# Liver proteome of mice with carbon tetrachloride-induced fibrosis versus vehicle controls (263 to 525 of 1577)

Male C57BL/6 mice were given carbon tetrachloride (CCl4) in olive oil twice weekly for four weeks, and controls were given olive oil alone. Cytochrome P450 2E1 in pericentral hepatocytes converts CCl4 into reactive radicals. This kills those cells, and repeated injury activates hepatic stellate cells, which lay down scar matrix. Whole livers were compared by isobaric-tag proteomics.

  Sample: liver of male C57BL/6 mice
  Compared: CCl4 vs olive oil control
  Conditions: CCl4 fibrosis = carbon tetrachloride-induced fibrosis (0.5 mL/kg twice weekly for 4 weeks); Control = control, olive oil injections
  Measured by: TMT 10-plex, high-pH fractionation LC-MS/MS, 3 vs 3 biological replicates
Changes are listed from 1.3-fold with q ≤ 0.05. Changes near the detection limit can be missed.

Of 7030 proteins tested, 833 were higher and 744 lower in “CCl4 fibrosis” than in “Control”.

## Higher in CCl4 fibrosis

| gene | accession | description | fold change | replicates agreeing |
| --- | --- | --- | --- | --- |
| Efemp2 | Q9WVJ9 | EGF-containing fibulin-like extracellular matrix protein 2 | 2.2x | 3/3 |
| Mdc1 | Q5PSV9 | Mediator of DNA damage checkpoint protein 1 | 2.2x | 3/3 |
| Tagln | P37804 | Transgelin | 2.2x | 3/3 |
| Csrp1 | P97315 | Cysteine and glycine-rich protein 1 | 2.2x | 3/3 |
| Plg | P20918 | Plasminogen | 2.2x | 3/3 |
| Lgals1 | P16045 | Galectin-1 | 2.2x | 3/3 |
| Dynll1 | P63168 | Dynein light chain 1, cytoplasmic | 2.1x | 3/3 |
| Iqgap1 | Q9JKF1 | Ras GTPase-activating-like protein IQGAP1 | 2.1x | 3/3 |
| Cotl1 | Q9CQI6 | Coactosin-like protein | 2.1x | 3/3 |
| Pck2 | Q8BH04 | Phosphoenolpyruvate carboxykinase [GTP], mitochondrial | 2.1x | 3/3 |
| Emilin1 | Q99K41 | EMILIN-1 | 2.1x | 3/3 |
| Dclk1 | Q9JLM8 | Serine/threonine-protein kinase DCLK1 | 2.1x | 3/3 |
| Itga8 | A2ARA8 | Integrin alpha-8 | 2.1x | 3/3 |
| Pdlim7 | Q3TJD7 | PDZ and LIM domain protein 7 | 2.1x | 3/3 |
| Map4k4 | P97820 | Mitogen-activated protein kinase kinase kinase kinase 4 | 2.1x | 3/3 |
| Dnajc9 | Q91WN1 | DnaJ homolog subfamily C member 9 | 2.1x | 3/3 |
| Phgdh | Q61753 | D-3-phosphoglycerate dehydrogenase | 2.1x | 3/3 |
| S100a10 | P08207 | Protein S100-A10 | 2.1x | 3/3 |
| Rab31 | Q921E2 | Ras-related protein Rab-31 | 2.1x | 3/3 |
| Hat1 | Q8BY71 | Histone acetyltransferase type B catalytic subunit | 2.1x | 3/3 |
| Rftn1 | Q6A0D4 | Raftlin | 2.1x | 3/3 |
| Ptgr1 | Q91YR9 | Prostaglandin reductase 1 | 2.1x | 3/3 |
| Ikbip | Q9DBZ1 | Inhibitor of nuclear factor kappa-B kinase-interacting protein | 2.1x | 3/3 |
| C1qc | Q02105 | Complement C1q subcomponent subunit C | 2.1x | 3/3 |
| Arhgap25 | Q8BYW1 | Rho GTPase-activating protein 25 | 2.1x | 3/3 |
| Postn | Q62009 | Periostin | 2.1x | 3/3 |
| Phlda3 | Q9WV95 | Pleckstrin homology-like domain family A member 3 | 2.1x | 3/3 |
| Coro1a | O89053 | Coronin-1A | 2.1x | 3/3 |
| Fhl3 | Q9R059 | Four and a half LIM domains protein 3 | 2.1x | 3/3 |
| Evl | P70429 | Ena/VASP-like protein | 2.1x | 3/3 |
| Thbd | P15306 | Thrombomodulin | 2.1x | 3/3 |
| Tmsb10/Tmsb4x | Q6ZWY8 | Thymosin beta-10 | 2.1x | 3/3 |
| P3h3 | Q8CG70 | Prolyl 3-hydroxylase 3 | 2.1x | 3/3 |
| Gsn | P13020 | Gelsolin | 2.1x | 3/3 |
| S100a6 | P14069 | Protein S100-A6 | 2.1x | 3/3 |
| Itih4 | A6X935 | Inter alpha-trypsin inhibitor, heavy chain 4 | 2x | 3/3 |
| Pros1 | Q08761 | Vitamin K-dependent protein S | 2x | 3/3 |
| Jpt1 | P97825 | Jupiter microtubule associated homolog 1 | 2x | 3/3 |
| Rpl22l1 | Q9D7S7 | Ribosomal protein eL22-like 1 | 2x | 3/3 |
| Dnmt3a | O88508 | DNA (cytosine-5)-methyltransferase 3A | 2x | 3/3 |
| Ahsg | P29699 | Alpha-2-HS-glycoprotein | 2x | 3/3 |
| Rbm3 | O89086 | RNA-binding protein 3 | 2x | 3/3 |
| Apobr | Q8VBT6 | Apolipoprotein B receptor | 2x | 3/3 |
| Alpl | P09242 | Alkaline phosphatase, tissue-nonspecific isozyme | 2x | 3/3 |
| Niban2 | Q8R1F1 | Protein Niban 2 | 2x | 3/3 |
| Col5a1 | O88207 | Collagen alpha-1(V) chain | 2x | 3/3 |
| Aebp1 | Q640N1 | Adipocyte enhancer-binding protein 1 | 2x | 3/3 |
| Apbb1ip | Q8R5A3 | Amyloid beta A4 precursor protein-binding family B member 1-interacting protein | 2x | 3/3 |
| Ppp1r14b | Q62084 | Protein phosphatase 1 regulatory subunit 14B | 2x | 3/3 |
| Csrp2 | P97314 | Cysteine and glycine-rich protein 2 | 2x | 3/3 |
| Serpina3m | Q03734 | Serine protease inhibitor A3M | 2x | 3/3 |
| Sh3bgrl3 | Q91VW3 | SH3 domain-binding glutamic acid-rich-like protein 3 | 2x | 3/3 |
| Nckap1l | Q8K1X4 | Nck-associated protein 1-like | 2x | 3/3 |
| Mmp19 | Q9JHI0 | Matrix metalloproteinase-19 | 2x | 3/3 |
| Gsdme | Q9Z2D3 | Gasdermin-E | 2x | 3/3 |
| Tnc | Q80YX1 | Tenascin | 2x | 3/3 |
| Anxa2 | P07356 | Annexin A2 | 2x | 3/3 |
| Myo1f | P70248 | Unconventional myosin-If | 2x | 3/3 |
| Lama1 | P19137 | Laminin subunit alpha-1 | 2x | 3/3 |
| Olfml3 | Q8BK62 | Olfactomedin-like protein 3 | 2x | 3/3 |
| Slc4a1 | P04919 | Band 3 anion transport protein | 2x | 3/3 |
| Septin5 | Q9Z2Q6 | Septin-5 | 2x | 3/3 |
| Tes | P47226 | Testin | 2x | 3/3 |
| Mpeg1 | A1L314 | Macrophage-expressed gene 1 protein | 2x | 3/3 |
| Plek | Q9JHK5 | Pleckstrin | 2x | 3/3 |
| Oas1a | P11928 | 2'-5'-oligoadenylate synthase 1A | 2x | 3/3 |
| Hmox1 | P14901 | Heme oxygenase 1 | 1.9x | 3/3 |
| Slc25a24 | Q8BMD8 | Mitochondrial adenyl nucleotide antiporter SLC25A24 | 1.9x | 3/3 |
| Fbln1 | Q08879 | Fibulin-1 | 1.9x | 3/3 |
| P4ha1 | Q60715 | Prolyl 4-hydroxylase subunit alpha-1 | 1.9x | 3/3 |
| Mical1 | Q8VDP3 | [F-actin]-monooxygenase MICAL1 | 1.9x | 3/3 |
| Cd44 | P15379 | CD44 antigen | 1.9x | 3/3 |
| Mmp9 | P41245 | Matrix metalloproteinase-9 | 1.9x | 3/3 |
| Vim | P20152 | Vimentin | 1.9x | 3/3 |
| Cbr3 | Q8K354 | Carbonyl reductase [NADPH] 3 | 1.9x | 3/3 |
| Nid1 | P10493 | Nidogen-1 | 1.9x | 3/3 |
| Rab3d | P35276 | Ras-related protein Rab-3D | 1.9x | 3/3 |
| Far1 | Q922J9 | Fatty acyl-CoA reductase 1 | 1.9x | 3/3 |
| Rbms2 | Q8VC70 | RNA-binding motif, single-stranded-interacting protein 2 | 1.9x | 3/3 |
| Zwint | Q9CQU5 | Outer kinetochore KNL1 complex subunit ZWINT | 1.9x | 3/3 |
| Lcn2 | P11672 | Neutrophil gelatinase-associated lipocalin | 1.9x | 3/3 |
| Pold3 | Q9EQ28 | DNA polymerase delta subunit 3 | 1.9x | 3/3 |
| Sparc | P07214 | SPARC | 1.9x | 3/3 |
| Hmgcr | Q01237 | 3-hydroxy-3-methylglutaryl-coenzyme A reductase | 1.9x | 3/3 |
| Slc3a2 | P10852 | Amino acid transporter heavy chain SLC3A2 | 1.9x | 3/3 |
| Lsp1 | P19973 | Lymphocyte-specific protein 1 | 1.9x | 3/3 |
| Samd9l | Q69Z37 | Sterile alpha motif domain-containing protein 9-like | 1.9x | 3/3 |
| St7/St7l | Q99M96 | Suppressor of tumorigenicity 7 protein | 1.9x | 3/3 |
| Synpo | Q8CC35 | Synaptopodin | 1.9x | 3/3 |
| Ctss | O70370 | Cathepsin S | 1.9x | 3/3 |
| Tk1 | P04184 | Thymidine kinase, cytosolic | 1.9x | 3/3 |
| Cnn2 | Q08093 | Calponin-2 | 1.9x | 3/3 |
| Itgb2 | P11835 | Integrin beta-2 | 1.9x | 3/3 |
| Ctsd | P18242 | Cathepsin D | 1.9x | 3/3 |
| Ctbp2 | P56546 | C-terminal-binding protein 2 | 1.9x | 3/3 |
| Dhrs9 | Q58NB6 | Dehydrogenase/reductase SDR family member 9 | 1.8x | 3/3 |
| C1qb | P14106 | Complement C1q subcomponent subunit B | 1.8x | 3/3 |
| Ano6 | Q6P9J9 | Anoctamin-6 | 1.8x | 3/3 |
| Itgb5 | O70309 | Integrin beta-5 | 1.8x | 3/3 |
| Crym | O54983 | Ketimine reductase mu-crystallin | 1.8x | 3/3 |
| Cd48 | P18181 | CD48 antigen | 1.8x | 3/3 |
| Ccdc88b | Q4QRL3 | Coiled-coil domain-containing protein 88B | 1.8x | 3/3 |
| Cyth4 | Q80YW0 | Cytohesin-4 | 1.8x | 3/3 |
| Mndal | D0QMC3 | Myeloid cell nuclear differentiation antigen-like protein | 1.8x | 3/3 |
| Fgl1 | Q71KU9 | Fibrinogen-like protein 1 | 1.8x | 3/3 |
| Dbn1 | Q9QXS6 | Drebrin | 1.8x | 3/3 |
| B4galt5 | Q9JMK0 | Beta-1,4-galactosyltransferase 5 | 1.8x | 3/3 |
| Septin6 | Q9R1T4 | Septin-6 | 1.8x | 3/3 |
| Srxn1 | Q9D975 | Sulfiredoxin-1 | 1.8x | 3/3 |
| Pyhin1/Ifi214 | Q8BV49 | Pyrin and HIN domain-containing protein 1 | 1.8x | 3/3 |
| Pla2g12a | Q9EPR2 | Group XIIA secretory phospholipase A2 | 1.8x | 3/3 |
| H3c1 | P68433 | Histone H3.1 | 1.8x | 3/3 |
| Impa2 | Q91UZ5 | Inositol monophosphatase 2 | 1.8x | 3/3 |
| Rac2 | Q05144 | Ras-related C3 botulinum toxin substrate 2 | 1.8x | 3/3 |
| Pfkp | Q9WUA3 | ATP-dependent 6-phosphofructokinase, platelet type | 1.8x | 3/3 |
| Filip1l | Q6P6L0 | Filamin A-interacting protein 1-like | 1.8x | 3/3 |
| Rhoc | Q62159 | Rho-related GTP-binding protein RhoC | 1.8x | 3/3 |
| Cyp17a1 | P27786 | Steroid 17-alpha-hydroxylase/17,20 lyase | 1.8x | 3/3 |
| Pygb | Q8CI94 | Glycogen phosphorylase, brain form | 1.8x | 3/3 |
| Oxct1 | Q9D0K2 | Succinyl-CoA:3-ketoacid coenzyme A transferase 1, mitochondrial | 1.8x | 3/3 |
| Nsmce3 | Q9CPR8 | Non-structural maintenance of chromosomes element 3 homolog | 1.8x | 3/3 |
| Ptafr | Q62035 | Platelet-activating factor receptor | 1.8x | 3/3 |
| Tax1bp3 | Q9DBG9 | Tax1-binding protein 3 | 1.8x | 3/3 |
| Fkbp9 | Q9Z247 | Peptidyl-prolyl cis-trans isomerase FKBP9 | 1.8x | 3/3 |
| Dok2 | O70469 | Docking protein 2 | 1.8x | 3/3 |
| Tpm1 | P58771 | Tropomyosin alpha-1 chain | 1.8x | 3/3 |
| Dock2 | Q8C3J5 | Dedicator of cytokinesis protein 2 | 1.8x | 3/3 |
| Mlkl | Q9D2Y4 | Mixed lineage kinase domain-like protein | 1.8x | 3/3 |
| Acnat1 | A2AKK5 | Acyl-coenzyme A amino acid N-acyltransferase 1 | 1.8x | 3/3 |
| Gng2 | P63213 | Guanine nucleotide-binding protein G(I)/G(S)/G(O) subunit gamma-2 | 1.8x | 3/3 |
| Fmnl1 | Q9JL26 | Formin-like protein 1 | 1.8x | 3/3 |
| Zbp1 | Q9QY24 | Z-DNA-binding protein 1 | 1.8x | 3/3 |

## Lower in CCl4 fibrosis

| gene | protein id | protein | fold change | replicates agreeing |
| --- | --- | --- | --- | --- |
| Alas2 | P08680 | 5-aminolevulinate synthase, erythroid-specific, mitochondrial | 1.7x | 3/3 |
| Bphl | Q8R164 | Serine hydrolase BPHL | 1.7x | 3/3 |
| Haao | Q78JT3 | 3-hydroxyanthranilate 3,4-dioxygenase | 1.7x | 3/3 |
| Kctd3 | Q8BFX3 | BTB/POZ domain-containing protein KCTD3 | 1.7x | 3/3 |
| Ces1f | Q91WU0 | Carboxylesterase 1F | 1.7x | 3/3 |
| Phospho1 | Q8R2H9 | Phosphoethanolamine/phosphocholine phosphatase | 1.7x | 3/3 |
| Akr7a2 | Q8CG76 | Aflatoxin B1 aldehyde reductase member 2 | 1.7x | 3/3 |
| Pdxk | Q8K183 | Pyridoxal kinase | 1.7x | 3/3 |
| Etnppl | Q8BWU8 | Ethanolamine-phosphate phospho-lyase | 1.7x | 3/3 |
| Lactb2 | Q99KR3 | Endoribonuclease LACTB2 | 1.7x | 3/3 |
| H1-0 | P10922 | Histone H1.0 | 1.7x | 3/3 |
| Atr | Q9JKK8 | Serine/threonine-protein kinase ATR | 1.7x | 3/3 |
| Hint2 | Q9D0S9 | Adenosine 5'-monophosphoramidase HINT2 | 1.7x | 3/3 |
| Pbld2 | Q9CXN7 | Phenazine biosynthesis-like domain-containing protein 2 | 1.7x | 3/3 |
| Atp5me | Q06185 | ATP synthase F(0) complex subunit e, mitochondrial | 1.7x | 3/3 |
| Manba | Q8K2I4 | Beta-mannosidase | 1.7x | 3/3 |
| Pbld1 | Q9DCG6 | Phenazine biosynthesis-like domain-containing protein 1 | 1.7x | 3/3 |
| Nlrp6 | Q91WS2 | NACHT, LRR and PYD domains-containing protein 6 | 1.7x | 3/3 |
| Lactb | Q9EP89 | Serine beta-lactamase-like protein LACTB, mitochondrial | 1.7x | 3/3 |
| Hsd17b2 | P51658 | Estradiol 17-beta-dehydrogenase 2 | 1.7x | 3/3 |
| Hpd | P49429 | 4-hydroxyphenylpyruvate dioxygenase | 1.7x | 3/3 |
| Klkb1 | P26262 | Plasma kallikrein | 1.7x | 3/3 |
| Gba2 | Q69ZF3 | Non-lysosomal glucosylceramidase | 1.7x | 3/3 |
| Eif4a2 | P10630 | Eukaryotic initiation factor 4A-II | 1.7x | 3/3 |
| Aldh1a1 | P24549 | Aldehyde dehydrogenase 1A1 | 1.7x | 3/3 |
| Slc6a12 | P31651 | Sodium- and chloride-dependent betaine transporter | 1.7x | 3/3 |
| Bco2 | Q99NF1 | Carotenoid-cleaving dioxygenase, mitochondrial | 1.6x | 3/3 |
| Hdhd3 | Q9CYW4 | Haloacid dehalogenase-like hydrolase domain-containing protein 3 | 1.6x | 3/3 |
| Fabp1 | P12710 | Fatty acid-binding protein, liver | 1.6x | 3/3 |
| Akr1c6 | P70694 | Estradiol 17 beta-dehydrogenase 5 | 1.6x | 3/3 |
| Ldhd | Q7TNG8 | Probable D-lactate dehydrogenase, mitochondrial | 1.6x | 3/3 |
| Fam210a | Q8BGY7 | Protein FAM210A | 1.6x | 3/3 |
| Abcb10 | Q9JI39 | ATP-binding cassette sub-family B member 10, mitochondrial | 1.6x | 3/3 |
| Kxd1 | Q80XH1 | KxDL motif-containing protein 1 | 1.6x | 3/3 |
| Cryz | P47199 | Quinone oxidoreductase | 1.6x | 3/3 |
| Pno1 | Q9CPS7 | RNA-binding protein PNO1 | 1.6x | 3/3 |
| Gstz1 | Q9WVL0 | Maleylacetoacetate isomerase | 1.6x | 3/3 |
| Hgd | O09173 | Homogentisate 1,2-dioxygenase | 1.6x | 3/3 |
| Vipr1 | P97751 | Vasoactive intestinal polypeptide receptor 1 | 1.6x | 3/3 |
| Cyp4f3 | Q99N16 | Cytochrome P450 4F3 | 1.6x | 3/3 |
| Auh | Q9JLZ3 | Methylglutaconyl-CoA hydratase, mitochondrial | 1.6x | 3/3 |
| Suox | Q8R086 | Sulfite oxidase, mitochondrial | 1.6x | 3/3 |
| Gaa | P70699 | Lysosomal alpha-glucosidase | 1.6x | 3/3 |
| Sord | Q64442 | Sorbitol dehydrogenase | 1.6x | 3/3 |
| Prxl2a | Q9CYH2 | Peroxiredoxin-like 2A | 1.6x | 3/3 |
| Abcc1 | O35379 | Multidrug resistance-associated protein 1 | 1.6x | 3/3 |
| Dpyd | Q8CHR6 | Dihydropyrimidine dehydrogenase [NADP(+)] | 1.6x | 3/3 |
| Aldh6a1 | Q9EQ20 | Methylmalonate-semialdehyde/malonate-semialdehyde dehydrogenase [acylating], mitochondrial | 1.6x | 3/3 |
| Erbb3 | Q61526 | Receptor tyrosine-protein kinase erbB-3 | 1.6x | 3/3 |
| Pm20d1 | Q8C165 | N-fatty-acyl-amino acid synthase/hydrolase PM20D1 | 1.6x | 3/3 |
| Upb1 | Q8VC97 | Beta-ureidopropionase | 1.6x | 3/3 |
| Akr1d1 | Q8VCX1 | Aldo-keto reductase family 1 member D1 | 1.6x | 3/3 |
| Pdia5 | Q921X9 | Protein disulfide-isomerase A5 | 1.6x | 3/3 |
| Rad17 | Q6NXW6 | Cell cycle checkpoint protein RAD17 | 1.6x | 3/3 |
| Ahcy | P50247 | Adenosylhomocysteinase | 1.6x | 3/3 |
| Lad1 | P57016 | Ladinin-1 | 1.6x | 3/3 |
| Galm | Q8K157 | Galactose mutarotase | 1.6x | 3/3 |
| Paxx | Q8K0Y7 | Protein PAXX | 1.6x | 3/3 |
| Necab1 | Q8BG18 | N-terminal EF-hand calcium-binding protein 1 | 1.6x | 3/3 |
| Sult1b1 | Q9QWG7 | Sulfotransferase 1B1 | 1.6x | 3/3 |
| Dpp4 | P28843 | Dipeptidyl peptidase 4 | 1.6x | 3/3 |
| Ddt | O35215 | D-dopachrome decarboxylase | 1.6x | 3/3 |
| Aldh1l1 | Q8R0Y6 | Cytosolic 10-formyltetrahydrofolate dehydrogenase | 1.6x | 3/3 |
| Grsf1 | Q8C5Q4 | G-rich sequence factor 1 | 1.6x | 3/3 |
| Gsta3 | P30115 | Glutathione S-transferase A3 | 1.6x | 3/3 |
| Cutc | Q9D8X1 | Copper homeostasis protein cutC homolog | 1.6x | 3/3 |
| Erg28 | Q9ERY9 | Ergosterol biosynthetic protein 28 homolog | 1.6x | 3/3 |
| Fah | P35505 | Fumarylacetoacetase | 1.6x | 3/3 |
| Txndc15 | Q6P6J9 | Thioredoxin domain-containing protein 15 | 1.6x | 3/3 |
| Rabif | Q91X96 | Guanine nucleotide exchange factor MSS4 | 1.6x | 3/3 |
| Flad1 | Q8R123 | FAD synthase | 1.6x | 3/3 |
| Cenpv | Q9CXS4 | Centromere protein V | 1.6x | 3/3 |
| Ugt2b17 | P17717 | UDP-glucuronosyltransferase 2B17 | 1.6x | 3/3 |
| Ces1d | Q8VCT4 | Carboxylesterase 1D | 1.6x | 3/3 |
| Rmnd1 | Q8CI78 | Required for meiotic nuclear division protein 1 homolog | 1.6x | 3/3 |
| Cyb5b | Q9CQX2 | Cytochrome b5 type B | 1.6x | 3/3 |
| Rmdn3 | Q3UJU9 | Regulator of microtubule dynamics protein 3 | 1.6x | 3/3 |
| Idnk | Q8R0J8 | Probable gluconokinase | 1.6x | 3/3 |
| Acsl1 | P41216 | Long-chain-fatty-acid--CoA ligase 1 | 1.6x | 3/3 |
| Eci1 | P42125 | Enoyl-CoA delta isomerase 1, mitochondrial | 1.6x | 3/3 |
| Gstt2 | Q61133 | Glutathione S-transferase theta-2 | 1.6x | 3/3 |
| Sat2 | Q6P8J2 | Thialysine N-epsilon-acetyltransferase | 1.6x | 3/3 |
| Scp2 | P32020 | Sterol carrier protein 2 | 1.6x | 3/3 |
| Hycc2 | Q8C729 | Hyccin 2 | 1.6x | 3/3 |
| Ndrg2 | Q9QYG0 | Protein NDRG2 | 1.6x | 3/3 |
| Shmt1 | P50431 | Serine hydroxymethyltransferase, cytosolic | 1.6x | 3/3 |
| Paqr9 | Q6TCG2 | Membrane progesterone receptor epsilon | 1.6x | 3/3 |
| Slc25a16 | Q8C0K5 | Solute carrier family 25 member 16 | 1.6x | 3/3 |
| Phkg2 | Q9DB30 | Phosphorylase b kinase gamma catalytic chain, liver/testis isoform | 1.6x | 3/3 |
| Kmo | Q91WN4 | Kynurenine 3-monooxygenase | 1.6x | 3/3 |
| Dpy19l1 | A6X919 | Protein C-mannosyl-transferase DPY19L1 | 1.6x | 3/3 |
| Cmbl | Q8R1G2 | Carboxymethylenebutenolidase homolog | 1.6x | 3/3 |
| Sdr42e1 | Q9D665 | Short-chain dehydrogenase/reductase family 42E member 1 | 1.6x | 3/3 |
| Bdh2 | Q8JZV9 | Dehydrogenase/reductase SDR family member 6 | 1.6x | 3/3 |
| Tspan4 | Q9DCK3 | Tetraspanin-4 | 1.6x | 3/3 |
| Aspdh | Q9DCQ2 | Aspartate dehydrogenase domain-containing protein | 1.6x | 3/3 |
| Eya3 | P97480 | Protein phosphatase EYA3 | 1.6x | 3/3 |
| Slc25a1 | Q8JZU2 | Tricarboxylate transport protein, mitochondrial | 1.6x | 3/3 |
| Aacs | Q9D2R0 | Acetoacetyl-CoA synthetase | 1.6x | 3/3 |
| Etfrf1 | Q91V16 | Electron transfer flavoprotein regulatory factor 1 | 1.6x | 3/3 |
| Phka1 | P18826 | Phosphorylase b kinase regulatory subunit alpha, skeletal muscle isoform | 1.6x | 3/3 |
| Slc25a23 | Q6GQS1 | Mitochondrial adenyl nucleotide antiporter SLC25A23 | 1.6x | 3/3 |
| Adhfe1 | Q8R0N6 | Hydroxyacid-oxoacid transhydrogenase, mitochondrial | 1.6x | 3/3 |
| Phka2 | Q8BWJ3 | Phosphorylase b kinase regulatory subunit alpha, liver isoform | 1.6x | 3/3 |
| Abcg2 | Q7TMS5 | Broad substrate specificity ATP-binding cassette transporter ABCG2 | 1.6x | 3/3 |
| Hsd17b10 | O08756 | 3-hydroxyacyl-CoA dehydrogenase type-2 | 1.6x | 3/3 |
| Mettl26 | Q9DCS2 | Methyltransferase-like 26 | 1.6x | 3/3 |
| Urad | Q283N4 | 2-oxo-4-hydroxy-4-carboxy-5-ureidoimidazoline decarboxylase | 1.6x | 3/3 |
| Mtco1 | P00397 | Cytochrome c oxidase subunit 1 | 1.6x | 3/3 |
| Adh5 | P28474 | Alcohol dehydrogenase class-3 | 1.6x | 3/3 |
| Ebp | P70245 | 3-beta-hydroxysteroid-Delta(8),Delta(7)-isomerase | 1.6x | 3/3 |
| Ttc36 | Q8VBW8 | Tetratricopeptide repeat protein 36 | 1.6x | 3/3 |
| Ppm1k | Q8BXN7 | Protein phosphatase Mn(2+)-dependent 1K | 1.6x | 3/3 |
| Hsd3b3 | P26150 | 3 beta-hydroxysteroid dehydrogenase/Delta 5-->4-isomerase type 3 | 1.6x | 3/3 |
| Pgm1 | Q9D0F9 | Phosphoglucomutase-1 | 1.6x | 3/3 |
| Sod1 | P08228 | Superoxide dismutase [Cu-Zn] | 1.6x | 3/3 |
| Pdk2 | Q9JK42 | [Pyruvate dehydrogenase (acetyl-transferring)] kinase isozyme 2, mitochondrial | 1.6x | 3/3 |
| Blvrb | Q923D2 | Flavin reductase (NADPH) | 1.6x | 3/3 |
| mt-Nd2 | P03893 | NADH-ubiquinone oxidoreductase chain 2 | 1.6x | 3/3 |
| Cat | P24270 | Catalase | 1.6x | 3/3 |
| Sult1c2 | Q9D939 | Sulfotransferase 1C2 | 1.6x | 3/3 |
| Slc16a10 | Q3U9N9 | Monocarboxylate transporter 10 | 1.6x | 3/3 |
| Bad | Q61337 | Bcl2-associated agonist of cell death | 1.6x | 3/3 |
| Dennd1b | Q3U1T9 | DENN domain-containing protein 1B | 1.6x | 3/3 |
| Coasy | Q9DBL7 | Bifunctional coenzyme A synthase | 1.6x | 3/3 |
| Urah | Q9CRB3 | 5-hydroxyisourate hydrolase | 1.6x | 3/3 |
| Adck5 | Q80V03 | Uncharacterized aarF domain-containing protein kinase 5 | 1.6x | 3/3 |
| Slc25a13 | Q9QXX4 | Electrogenic aspartate/glutamate antiporter SLC25A13, mitochondrial | 1.5x | 3/3 |
| Acad10 | Q8K370 | Acyl-CoA dehydrogenase family member 10 | 1.5x | 3/3 |
| Sco1 | Q5SUC9 | Protein SCO1 homolog, mitochondrial | 1.5x | 3/3 |
| Nudt8 | Q9CR24 | Mitochondrial coenzyme A diphosphatase NUDT8 | 1.5x | 3/3 |